BSG – Basigin, Gallus gallus

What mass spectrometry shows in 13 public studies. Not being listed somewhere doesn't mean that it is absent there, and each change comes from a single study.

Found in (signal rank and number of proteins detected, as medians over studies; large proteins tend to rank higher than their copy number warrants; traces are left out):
- midbrain; rank 190 of 5800 (1 study)
- embryonic fibroblasts; rank 200 of 2300 (1 study)
- liver; rank 460 of 3300 (2 studies, 460 to 470)
- brain; rank 730 of 6300 (1 study)
- breast muscle; rank 520 of 1300 (1 study)
- bursa of Fabricius (Gallus gallus with Reticuloendotheliosis virus); rank 1400 of 5600 (1 study)
- chondrogenic micromass culture; rank 1600 of 5900 (1 study)
- DF-1 cells; rank 1200 of 2800 (1 study)
- DF-1 cells (Gallus gallus with Infectious bursal disease virus); rank 1300 of 2900 (1 study)
- DT40 cells; rank 1900 of 5100 (2 studies, 1400 to 2300)

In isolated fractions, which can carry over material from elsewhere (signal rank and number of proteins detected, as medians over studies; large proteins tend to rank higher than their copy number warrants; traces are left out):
- pectoralis major muscle, sarcoplasmic reticulum; rank 370 of 1700 (1 study)

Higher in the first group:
- day 15 vs day 1 of chondrogenic culture — chondrogenic micromass cultures from chicken embryonic limb bud chondroprogenitor cells — 6.7x (n=3)
- day 6 vs day 1 of chondrogenic culture — chondrogenic micromass cultures from chicken embryonic limb bud chondroprogenitor cells — 2.4x (n=3)

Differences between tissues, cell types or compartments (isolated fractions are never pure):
- migrasomes (collagen) vs cell body — Gallus gallus embryo cells — 3.1x higher (n=3)
- migrasomes (trypsin) vs cell body — Gallus gallus embryo cells — 3.1x higher (n=2)